Title: Tceal1 (Transcription elongation factor A protein-like 1) in Rattus norvegicus

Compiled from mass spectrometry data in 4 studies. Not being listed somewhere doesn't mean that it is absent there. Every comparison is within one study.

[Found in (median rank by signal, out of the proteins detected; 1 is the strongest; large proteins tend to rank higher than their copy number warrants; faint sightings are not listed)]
  primitive heart tube; #4000 of 7100 (1 study)
  INS-1E cells; #6900 of 10000 (1 study)

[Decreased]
  rat INS-1E insulinoma cells; thapsigargin 200 nM (16 h) vs untreated: 1.5x (n=2)
  rat INS-1E insulinoma cells; thapsigargin 200 nM (24 h) vs untreated: 1.5x (n=2)
  lung tissue of rats; 6 h after oleic acid vs before treatment: 1.8x (n=3)